Title: Os09g0553300 Os09g0553300 protein in Oryza sativa

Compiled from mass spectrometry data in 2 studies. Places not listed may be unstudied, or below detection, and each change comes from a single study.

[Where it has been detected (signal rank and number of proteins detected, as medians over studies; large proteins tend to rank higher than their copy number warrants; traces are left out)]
* leaf  #3300 of 6200 (1 study)
* shoot  #3000 of 4300 (1 study)
* shoot (Oryza sativa with Rhizoctonia solani)  #3000 of 4300 (1 study)